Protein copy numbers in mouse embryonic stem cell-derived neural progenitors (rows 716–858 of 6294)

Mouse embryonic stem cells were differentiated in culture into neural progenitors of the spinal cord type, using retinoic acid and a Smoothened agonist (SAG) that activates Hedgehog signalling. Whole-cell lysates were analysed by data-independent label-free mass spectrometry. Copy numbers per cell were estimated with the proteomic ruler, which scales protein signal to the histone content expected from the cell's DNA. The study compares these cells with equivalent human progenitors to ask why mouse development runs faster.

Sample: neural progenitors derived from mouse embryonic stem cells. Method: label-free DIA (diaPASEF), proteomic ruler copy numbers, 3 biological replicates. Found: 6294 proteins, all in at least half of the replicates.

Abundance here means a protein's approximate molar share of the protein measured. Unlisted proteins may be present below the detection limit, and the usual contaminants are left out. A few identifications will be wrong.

Protein NipSnap homolog 1 (Nipsnap1): 220 ppm; NADH dehydrogenase [ubiquinone] 1 beta subcomplex subunit 10 (Ndufb10): 220 ppm; Protein C10 (Grcc10): 220 ppm; Cytochrome c oxidase subunit 6B1 (Cox6b1): 220 ppm; DNA-directed RNA polymerase II subunit RPB9 (Polr2i): 220 ppm; Vacuolar protein sorting-associated protein 35 (Vps35): 220 ppm; Cyclin-dependent kinase 1 (Cdk1): 220 ppm; GMP synthase [glutamine-hydrolyzing] (Gmps): 220 ppm.
Ragulator complex protein LAMTOR5 (Lamtor5): 220 ppm; NADH dehydrogenase [ubiquinone] 1 beta subcomplex subunit 5, mitochondrial (Ndufb5): 220 ppm; Ras-related protein Rab-5C (Rab5c): 220 ppm; Ubiquitin-like protein 5 (Ubl5): 220 ppm; Membrane-associated progesterone receptor component 2 (Pgrmc2): 220 ppm; Lysine--tRNA ligase (Kars1): 220 ppm; Splicing factor U2AF 26 kDa subunit (U2af1l4/U2af1): 210 ppm; Fumarate hydratase, mitochondrial (Fh): 210 ppm.
3-hydroxyacyl-CoA dehydrogenase type-2 (Hsd17b10): 210 ppm; Isocitrate dehydrogenase [NADP] cytoplasmic (Idh1): 210 ppm; Protein ZNRD2 (Znrd2): 210 ppm; BPTF-associated chromatin complex component 1 (Bacc1): 210 ppm; Emerin (Emd): 210 ppm; Tropomyosin alpha-3 chain (Tpm3): 210 ppm; Erlin-2 (Erlin2): 210 ppm; ATP-dependent RNA helicase DHX15 (Dhx15): 210 ppm.
Proteasome subunit beta type-7 (Psmb7): 210 ppm; 6-phosphogluconate dehydrogenase, decarboxylating (Pgd): 210 ppm; NADH dehydrogenase [ubiquinone] 1 alpha subcomplex subunit 7 (Ndufa7): 210 ppm; N-alpha-acetyltransferase 50 (Naa50): 210 ppm; Myb-binding protein 1A (Mybbp1a): 210 ppm; Transcription factor A, mitochondrial (Tfam): 210 ppm; UMP-CMP kinase (Cmpk1): 210 ppm; Very-long-chain 3-oxoacyl-CoA reductase (Hsd17b12): 210 ppm.
Clathrin heavy chain 1 (Cltc): 210 ppm; NADH dehydrogenase [ubiquinone] 1 beta subcomplex subunit 6 (Ndufb6): 210 ppm; Stomatin-like protein 2, mitochondrial (Stoml2): 210 ppm; Guanine nucleotide-binding protein G(I)/G(S)/G(O) subunit gamma-12 (Gng12): 210 ppm; COMM domain-containing protein 6 (Commd6): 210 ppm; Sperm-associated antigen 7 (Spag7): 210 ppm; Serine/threonine-protein phosphatase PP1-alpha catalytic subunit (Ppp1ca/Ppp1cb/Ppp1cc): 210 ppm; Mitotic spindle assembly checkpoint protein MAD2A (Mad2l1): 210 ppm.
Inositol monophosphatase 1 (Impa1): 210 ppm; Thioredoxin-related transmembrane protein 1 (Tmx1): 210 ppm; DNA replication complex GINS protein PSF2 (Gins2): 210 ppm; Cold-inducible RNA-binding protein (Cirbp): 200 ppm; Electron transfer flavoprotein subunit alpha, mitochondrial (Etfa): 200 ppm; Amine oxidase [flavin-containing] A (Maoa): 200 ppm; Mitochondrial import receptor subunit TOM5 homolog (Tomm5): 200 ppm; GTPase KRas (Kras): 200 ppm.
CD81 antigen (Cd81): 200 ppm; Pyruvate dehydrogenase E1 component subunit alpha, somatic form, mitochondrial (Pdha1): 200 ppm; Heterogeneous nuclear ribonucleoprotein R (Hnrnpr): 200 ppm; Isocitrate dehydrogenase [NAD] subunit alpha, mitochondrial (Idh3a): 200 ppm; Ubiquitin carboxyl-terminal hydrolase isozyme L5 (Uchl5): 200 ppm; Asparagine--tRNA ligase, cytoplasmic (Nars1): 200 ppm; Bifunctional purine biosynthesis protein ATIC (Atic): 200 ppm; Transaldolase (Taldo1): 200 ppm.
Myeloid-derived growth factor (Mydgf): 200 ppm; Arginine--tRNA ligase, cytoplasmic (Rars1): 200 ppm; Splicing factor 3A subunit 3 (Sf3a3): 200 ppm; Vacuolar protein sorting-associated protein 29 (Vps29): 200 ppm; Acireductone dioxygenase (Adi1): 200 ppm; NADH dehydrogenase [ubiquinone] iron-sulfur protein 3, mitochondrial (Ndufs3): 200 ppm; Splicing factor U2AF 35 kDa subunit (U2af1): 200 ppm; Eukaryotic translation initiation factor 3 subunit D (Eif3d): 200 ppm.
Dihydropyrimidinase-related protein 5 (Dpysl5): 200 ppm; ATP-citrate synthase (Acly): 200 ppm; Serine/arginine-rich splicing factor 10 (Srsf10): 200 ppm; m7GpppX diphosphatase (Dcps): 200 ppm; Sodium/potassium-transporting ATPase subunit beta-3 (Atp1b3): 200 ppm; Cofilin-2 (Cfl2): 200 ppm; Probable ATP-dependent RNA helicase DDX17 (Ddx17): 200 ppm; Ubiquitin domain-containing protein UBFD1 (Ubfd1): 200 ppm.
Heat shock 70 kDa protein 4 (Hspa4): 200 ppm; FACT complex subunit SSRP1 (Ssrp1): 200 ppm; Tubulin polymerization-promoting protein family member 3 (Tppp3): 200 ppm; Small ribosomal subunit protein mS33 (Mrps33): 200 ppm; Small ribosomal subunit protein mS23 (Mrps23): 200 ppm; NADH dehydrogenase [ubiquinone] iron-sulfur protein 8, mitochondrial (Ndufs8): 190 ppm; Tubulin beta-3 chain (Tubb3): 190 ppm; U4/U6.U5 small nuclear ribonucleoprotein 27 kDa protein (Snrnp27): 190 ppm.
RNA-splicing ligase RtcB homolog (Rtcb): 190 ppm; Proteasome assembly chaperone 3 (Psmg3): 190 ppm; Basigin (Bsg): 190 ppm; Small ribosomal subunit protein bS21m (Mrps21): 190 ppm; Mitochondrial import inner membrane translocase subunit Tim17-B (Timm17b): 190 ppm; Far upstream element-binding protein 2 (Khsrp): 190 ppm; Aldehyde dehydrogenase, mitochondrial (Aldh2): 190 ppm; Tryptophan--tRNA ligase, cytoplasmic (Wars1): 190 ppm.
Cyclin-dependent kinases regulatory subunit 2 (Cks2): 190 ppm; Protein FAM136A (Fam136a): 190 ppm; DET1- and DDB1-associated protein 1 (Dda1): 190 ppm; Signal peptidase complex subunit 3 (Spcs3): 190 ppm; Mitogen-activated protein kinase 1 (Mapk1): 190 ppm; Mitochondrial import receptor subunit TOM20 homolog (Tomm20): 190 ppm; Enoyl-CoA hydratase, mitochondrial (Echs1): 190 ppm; DNA-directed RNA polymerases I, II, and III subunit RPABC3 (Polr2h): 190 ppm.
Eukaryotic translation initiation factor 5 (Eif5): 190 ppm; Tubulin-folding cofactor B (Tbcb): 190 ppm; Non-histone chromosomal protein HMG-17 (Hmgn2): 190 ppm; Nucleosome assembly protein 1-like 4 (Nap1l4): 190 ppm; Eukaryotic translation elongation factor 1 epsilon-1 (Eef1e1): 190 ppm; Replication factor C subunit 3 (Rfc3): 190 ppm; Thioredoxin-like protein 4A (Txnl4a): 190 ppm; Programmed cell death protein 10 (Pdcd10): 190 ppm.
Polyglutamine-binding protein 1 (Pqbp1): 190 ppm; Vacuolar protein sorting-associated protein VTA1 homolog (Vta1): 190 ppm; Tumor protein D52 (Tpd52): 190 ppm; Ubiquitin recognition factor in ER-associated degradation protein 1 (Ufd1): 190 ppm; U5 small nuclear ribonucleoprotein 40 kDa protein (Snrnp40): 190 ppm; Eukaryotic translation initiation factor 3 subunit E (Eif3e): 190 ppm; Aspartate--tRNA ligase, cytoplasmic (Dars1): 180 ppm; Aldo-keto reductase family 1 member A1 (Akr1a1): 180 ppm.
ADP-ribosylation factor 6 (Arf6): 180 ppm; Ras-related protein Rab-10 (Rab10): 180 ppm; Coatomer subunit epsilon (Cope): 180 ppm; Large ribosomal subunit protein bL27m (Mrpl27): 180 ppm; Cytosol aminopeptidase (Lap3): 180 ppm; 3-ketoacyl-CoA thiolase, mitochondrial (Acaa2): 180 ppm; Flap endonuclease 1 (Fen1): 180 ppm; Sepiapterin reductase (Spr): 180 ppm.
Nucleolar RNA helicase 2 (Ddx21): 180 ppm; Histone deacetylase complex subunit SAP18 (Sap18): 180 ppm; U2 small nuclear ribonucleoprotein B'' (Snrpb2): 180 ppm; Vacuolar protein sorting-associated protein 26A (Vps26a): 180 ppm; Elongator complex protein 4 (Elp4): 180 ppm; Ribonucleoprotein PTB-binding 2 (Raver2): 180 ppm; COX assembly mitochondrial protein homolog (Cmc1): 180 ppm; Cytochrome c1, heme protein, mitochondrial (Cyc1): 180 ppm.
Delta(14)-sterol reductase LBR (Lbr): 180 ppm; Ornithine aminotransferase, mitochondrial (Oat): 180 ppm; Adenosine 5'-monophosphoramidase HINT2 (Hint2): 180 ppm; Large ribosomal subunit protein mL53 (Mrpl53): 180 ppm; DNA replication licensing factor MCM3 (Mcm3): 180 ppm; Uridine 5'-monophosphate synthase (Umps): 180 ppm; Serine/threonine-protein phosphatase 2A activator (Ptpa): 180 ppm; Protein FRG1 (Frg1): 180 ppm.
Nucleolar protein 56 (Nop56): 180 ppm; Glutathione peroxidase 1 (Gpx1): 180 ppm; Galectin-1 (Lgals1): 180 ppm; Protein LZIC (Lzic): 180 ppm; DNA replication licensing factor MCM2 (Mcm2): 180 ppm; Ragulator complex protein LAMTOR1 (Lamtor1): 180 ppm; Ragulator complex protein LAMTOR3 (Lamtor3): 180 ppm.